# Subcellular compartment assignments of proteins in mouse kidney 10 minutes after EGF (rows 1–241 of 482)

Mice received epidermal growth factor (EGF), which activates the EGF receptor tyrosine kinase and triggers its internalization into endosomes. Kidneys were collected 10 minutes later. The tissue was separated by sequential fractionation into six fractions and analysed by label-free data-independent acquisition mass spectrometry, and proteins were assigned to compartments from their fractionation profiles.

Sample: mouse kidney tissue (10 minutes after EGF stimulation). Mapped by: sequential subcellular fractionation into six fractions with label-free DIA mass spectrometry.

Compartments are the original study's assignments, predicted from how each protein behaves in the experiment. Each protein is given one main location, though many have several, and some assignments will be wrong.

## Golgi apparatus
gene,protein name
B3gat3,Galactosylgalactosylxylosylprotein 3-beta-glucuronosyltransferase 3
Bpnt2,"Golgi-resident adenosine 3',5'-bisphosphate 3'-phosphatase"
Fam20b,Glycosaminoglycan xylosylkinase
Fut8,"Alpha-(1,6)-fucosyltransferase"
Galnt1,Polypeptide N-acetylgalactosaminyltransferase 1
Golga5,Golgin subfamily A member 5
Golim4,Golgi integral membrane protein 4
Man1a1,"Mannosyl-oligosaccharide 1,2-alpha-mannosidase IA"
Man1a2,"Mannosyl-oligosaccharide 1,2-alpha-mannosidase IB"
Man2a1,Alpha-mannosidase 2
Mgat1,"Alpha-1,3-mannosyl-glycoprotein 2-beta-N-acetylglucosaminyltransferase"
Mgat2,"Alpha-1,6-mannosyl-glycoprotein 2-beta-N-acetylglucosaminyltransferase"
Uxs1,UDP-glucuronic acid decarboxylase 1

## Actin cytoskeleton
gene name,protein,note
Actbl2,Beta-actin-like protein 2,
Actn1,Alpha-actinin-1,
Actr10,Actin-related protein 10,
Actr2,Actin-related protein 2,
Actr3,Actin-related protein 3,
Arpc1b,Actin-related protein 2/3 complex subunit 1B,
Arpc2,Actin-related protein 2/3 complex subunit 2,
Arpc3,Actin-related protein 2/3 complex subunit 3,
Arpc4,Actin-related protein 2/3 complex subunit 4,
Arpc5,Actin-related protein 2/3 complex subunit 5,
Arpc5l,Actin-related protein 2/3 complex subunit 5-like protein,
Cap1,Adenylyl cyclase-associated protein 1,UniProt gives cell membrane
Capza1,F-actin-capping protein subunit alpha-1,
Capza2,F-actin-capping protein subunit alpha-2,
Capzb,F-actin-capping protein subunit beta,
Cfl1,Cofilin-1,
Cfl2,Cofilin-2,
Coro1b,Coronin-1B,
Dctn4,Dynactin subunit 4,
Flnb,Filamin-B,
Fscn1,Fascin,
Lasp1,LIM and SH3 domain protein 1,
Pfn1,Profilin-1,
Tln2,Talin-2,
Tmod3,Tropomodulin-3,
Tpm1,Tropomyosin alpha-1 chain,
Tpm3,Tropomyosin alpha-3 chain,
Tpm4,Tropomyosin alpha-4 chain,

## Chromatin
symbol,name
Ddx18,ATP-dependent RNA helicase DDX18
H1-2,Histone H1.2
H1-4,Histone H1.4
Hmgb2,High mobility group protein B2
Hmgb3,High mobility group protein B3
Kat8,Histone acetyltransferase KAT8
Msh2,DNA mismatch repair protein Msh2
Msh6,DNA mismatch repair protein Msh6
Rif1,Telomere-associated protein RIF1
Smc1a,Structural maintenance of chromosomes protein 1A
Smc3,Structural maintenance of chromosomes protein 3
Smchd1,Structural maintenance of chromosomes flexible hinge domain-containing protein 1
Ssrp1,FACT complex subunit SSRP1
Supt16h,FACT complex subunit SPT16

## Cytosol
symbol,description,note
Aars1,"Alanine--tRNA ligase, cytoplasmic",
Aprt,Adenine phosphoribosyltransferase,
Atg3,Ubiquitin-like-conjugating enzyme ATG3,
Cars1,"Cysteine--tRNA ligase, cytoplasmic",
Cbr1,Carbonyl reductase [NADPH] 1,
Cdc37,Hsp90 co-chaperone Cdc37,
Cndp2,Cytosolic non-specific dipeptidase,
Dpyd,Dihydropyrimidine dehydrogenase [NADP(+)],
Eif5b,Eukaryotic translation initiation factor 5B,
Fah,Fumarylacetoacetase,
Fn3krp,Ketosamine-3-kinase,
Galk1,Galactokinase,
Galm,Galactose mutarotase,
Gart,Trifunctional purine biosynthetic protein adenosine-3,
Gbe1,"1,4-alpha-glucan-branching enzyme",
Get4,Golgi to ER traffic protein 4 homolog,
Gfus,GDP-L-fucose synthase,
Glo1,Lactoylglutathione lyase,
Gss,Glutathione synthetase,
Gstt1,Glutathione S-transferase theta-1,
Hprt1,Hypoxanthine-guanine phosphoribosyltransferase,
Hspa4,Heat shock 70 kDa protein 4,
Impa1,Inositol monophosphatase 1,
Impa2,Inositol monophosphatase 2,
Mat2a,S-adenosylmethionine synthase isoform type-2,
Mpi,Mannose-6-phosphate isomerase,
Nans,N-acetylneuraminate-9-phosphate synthase,
Naprt,Nicotinate phosphoribosyltransferase,
Nrdc,Nardilysin,UniProt gives mitochondrion and cell projection
Nt5c2,Cytosolic purine 5'-nucleotidase,
Oplah,5-oxoprolinase,
Pgls,6-phosphogluconolactonase,
Pgm1,Phosphoglucomutase-1,
Pgm3,Phosphoacetylglucosamine mutase,
Phgdh,D-3-phosphoglycerate dehydrogenase,
Phpt1,14 kDa phosphohistidine phosphatase,
Ppcs,Phosphopantothenate--cysteine ligase,
Ppp6r1,Serine/threonine-protein phosphatase 6 regulatory subunit 1,
Prdx2,Peroxiredoxin-2,
Psat1,Phosphoserine aminotransferase,
Qprt,Nicotinate-nucleotide pyrophosphorylase [carboxylating],
Sars1,"Serine--tRNA ligase, cytoplasmic",
Sgta,Small glutamine-rich tetratricopeptide repeat-containing protein alpha,
Taldo1,Transaldolase,
Uap1l1,UDP-N-acetylhexosamine pyrophosphorylase-like protein 1,
Ube2m,NEDD8-conjugating enzyme Ubc12,

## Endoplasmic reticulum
gene name,protein name
Alg11,"GDP-Man:Man(3)GlcNAc(2)-PP-Dol alpha-1,2-mannosyltransferase"
Asph,Aspartyl/asparaginyl beta-hydroxylase
Atp2a2,Sarcoplasmic/endoplasmic reticulum calcium ATPase 2
Canx,Calnexin
Cnpy3,Protein canopy homolog 3
Colgalt1,Procollagen galactosyltransferase 1
Cyp51a1,Lanosterol 14-alpha demethylase
Ddost,Dolichyl-diphosphooligosaccharide--protein glycosyltransferase 48 kDa subunit
Dhcr7,7-dehydrocholesterol reductase
Dhrs7b,Dehydrogenase/reductase SDR family member 7B
Edem1,ER degradation-enhancing alpha-mannosidase-like protein 1
Emc3,ER membrane protein complex subunit 3
Ephx1,Epoxide hydrolase 1
Erlec1,Endoplasmic reticulum lectin 1
Erlin1,Erlin-1
Ermp1,Endoplasmic reticulum metallopeptidase 1
Erp29,Endoplasmic reticulum resident protein 29
Erp44,Endoplasmic reticulum resident protein 44
Fkbp2,Peptidyl-prolyl cis-trans isomerase FKBP2
Fkbp9,Peptidyl-prolyl cis-trans isomerase FKBP9
Gpaa1,GPI-anchor transamidase component GPAA1
Gpat4,Glycerol-3-phosphate acyltransferase 4
H6pd,GDH/6PGL endoplasmic bifunctional protein
Itpr2,"Inositol 1,4,5-trisphosphate-gated calcium channel ITPR2"
Jagn1,Protein jagunal homolog 1
Lpgat1,Acyl-CoA:lysophosphatidylglycerol acyltransferase 1
Lss,Lanosterol synthase
Mia3,Transport and Golgi organization protein 1 homolog
Minpp1,Multiple inositol polyphosphate phosphatase 1
Mogs,Mannosyl-oligosaccharide glucosidase
Nus1,Dehydrodolichyl diphosphate synthase complex subunit Nus1
P4ha2,Prolyl 4-hydroxylase subunit alpha-2
P4hb,Protein disulfide-isomerase
Pdia3,Protein disulfide-isomerase A3
Pdia4,Protein disulfide-isomerase A4
Pdia5,Protein disulfide-isomerase A5
Pigs,GPI-anchor transamidase component PIGS
Plod1,"Procollagen-lysine,2-oxoglutarate 5-dioxygenase 1"
Plod2,"Procollagen-lysine,2-oxoglutarate 5-dioxygenase 2"
Plod3,Multifunctional procollagen lysine hydroxylase and glycosyltransferase LH3
Pofut1,GDP-fucose protein O-fucosyltransferase 1
Por,NADPH--cytochrome P450 reductase
Rcn1,Reticulocalbin-1
Rdh11,Retinol dehydrogenase 11
Reep6,Receptor expression-enhancing protein 6
Rpn1,Dolichyl-diphosphooligosaccharide--protein glycosyltransferase subunit 1
Sec61a1,Protein transport protein Sec61 subunit alpha isoform 1
Sec62,Translocation protein SEC62
Sec63,Translocation protein SEC63 homolog
Serpinh1,Serpin H1
Sgpl1,Sphingosine-1-phosphate lyase 1
Slc27a4,Long-chain fatty acid transport protein 4
Slc33a1,Acetyl-coenzyme A transporter 1
Spcs2,Signal peptidase complex subunit 2
Spcs3,Signal peptidase complex subunit 3
Sptlc1,Serine palmitoyltransferase 1
Sptlc2,Serine palmitoyltransferase 2
Srpra,Signal recognition particle receptor subunit alpha
Ssr1,Translocon-associated protein subunit alpha
Stt3b,Dolichyl-diphosphooligosaccharide--protein glycosyltransferase subunit STT3B
Tbl2,Transducin beta-like protein 2
Tecr,Very-long-chain enoyl-CoA reductase
Tmx1,Thioredoxin-related transmembrane protein 1
Tmx3,Protein disulfide-isomerase TMX3
Txndc12,Thioredoxin domain-containing protein 12
Txndc5,Thioredoxin domain-containing protein 5
Ubac2,Ubiquitin-associated domain-containing protein 2

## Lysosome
gene,description
Ctsa,Lysosomal protective protein
Ctsb,Cathepsin B
Ctsd,Cathepsin D
Dpp7,Dipeptidyl peptidase 2
Fuca1,Tissue alpha-L-fucosidase
Gaa,Lysosomal alpha-glucosidase
Galns,N-acetylgalactosamine-6-sulfatase
Gns,N-acetylglucosamine-6-sulfatase
Hexa,Beta-hexosaminidase subunit alpha
Hexb,Beta-hexosaminidase subunit beta
Lipa,Lysosomal acid lipase/cholesteryl ester hydrolase
Man2b1,Lysosomal alpha-mannosidase
Manba,Beta-mannosidase
Naga,Alpha-N-acetylgalactosaminidase
Naglu,Alpha-N-acetylglucosaminidase
Psap,Prosaposin
Scarb2,Lysosome membrane protein 2
Sidt2,SID1 transmembrane family member 2
Tpp1,Tripeptidyl-peptidase 1

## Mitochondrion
gene,name
Aars2,"Alanine--tRNA ligase, mitochondrial"
Abcb7,"Iron-sulfur clusters transporter ABCB7, mitochondrial"
Acaa2,"3-ketoacyl-CoA thiolase, mitochondrial"
Acad8,"Isobutyryl-CoA dehydrogenase, mitochondrial"
Acads,"Short-chain specific acyl-CoA dehydrogenase, mitochondrial"
Acadsb,"Short/branched chain specific acyl-CoA dehydrogenase, mitochondrial"
Acat1,"Acetyl-CoA acetyltransferase, mitochondrial"
Aco2,"Aconitate hydratase, mitochondrial"
Agk,"Acylglycerol kinase, mitochondrial"
Ak4,"Adenylate kinase 4, mitochondrial"
Aldh2,"Aldehyde dehydrogenase, mitochondrial"
Aldh4a1,"Delta-1-pyrroline-5-carboxylate dehydrogenase, mitochondrial"
Aldh5a1,"Succinate-semialdehyde dehydrogenase, mitochondrial"
Atp5f1c,"ATP synthase F(1) complex subunit gamma, mitochondrial"
Atp5f1d,"ATP synthase F(1) complex subunit delta, mitochondrial"
Atp5mg,"ATP synthase F(0) complex subunit g, mitochondrial"
Atp5pd,"ATP synthase peripheral stalk subunit d, mitochondrial"
Atp5pf,"ATP synthase peripheral stalk subunit F6, mitochondrial"
Bcat2,"Branched-chain-amino-acid aminotransferase, mitochondrial"
Bckdk,Branched-chain alpha-ketoacid dehydrogenase kinase
Clpp,"ATP-dependent Clp protease proteolytic subunit, mitochondrial"
Clybl,"Citramalyl-CoA lyase, mitochondrial"
Coq5,"2-methoxy-6-polyprenyl-1,4-benzoquinol methylase, mitochondrial"
Coq8a,"Atypical kinase COQ8A, mitochondrial"
Coq9,"Ubiquinone biosynthesis protein COQ9, mitochondrial"
Cox4i1,"Cytochrome c oxidase subunit 4 isoform 1, mitochondrial"
Cox5b,"Cytochrome c oxidase subunit 5B, mitochondrial"
Cox6c,Cytochrome c oxidase subunit 6C
Cpt2,"Carnitine O-palmitoyltransferase 2, mitochondrial"
Cs,"Citrate synthase, mitochondrial"
Cyc1,"Cytochrome c1, heme protein, mitochondrial"
Dbt,"Lipoamide acyltransferase component of branched-chain alpha-keto acid dehydrogenase complex, mitochondrial"
Dhodh,"Dihydroorotate dehydrogenase (quinone), mitochondrial"
Dlat,"Dihydrolipoyllysine-residue acetyltransferase component of pyruvate dehydrogenase complex, mitochondrial"
Dld,"Dihydrolipoyl dehydrogenase, mitochondrial"
Dmac2l,"ATP synthase subunit s, mitochondrial"
Echs1,"Enoyl-CoA hydratase, mitochondrial"
Eci1,"Enoyl-CoA delta isomerase 1, mitochondrial"
Etfa,"Electron transfer flavoprotein subunit alpha, mitochondrial"
Etfdh,"Electron transfer flavoprotein-ubiquinone oxidoreductase, mitochondrial"
Fdxr,"NADPH:adrenodoxin oxidoreductase, mitochondrial"
Fech,"Ferrochelatase, mitochondrial"
Gatb,"Glutamyl-tRNA(Gln) amidotransferase subunit B, mitochondrial"
Glud1,"Glutamate dehydrogenase 1, mitochondrial"
Gpd2,"Glycerol-3-phosphate dehydrogenase, mitochondrial"
Hadha,"Trifunctional enzyme subunit alpha, mitochondrial"
Hibch,"3-hydroxyisobutyryl-CoA hydrolase, mitochondrial"
Idh3a,"Isocitrate dehydrogenase [NAD] subunit alpha, mitochondrial"
Idh3b,"Isocitrate dehydrogenase [NAD] subunit, mitochondrial"
Idh3g,"Isocitrate dehydrogenase [NAD] subunit gamma 1, mitochondrial"
Ivd,"Isovaleryl-CoA dehydrogenase, mitochondrial"
Lars2,"Probable leucine--tRNA ligase, mitochondrial"
Letm1,Mitochondrial proton/calcium exchanger protein
Me2,"NAD-dependent malic enzyme, mitochondrial"

Mitochondrial assignments include respiratory chain, import and pyruvate-handling proteins (UQCRC1, NDUFS8, TIMM10, MPC2). Proteasome core and regulatory subunits are grouped together, as are lysosomal glycosidases. Compartment labels reflect overall distribution, so proteins that move upon stimulation may still carry their resting label.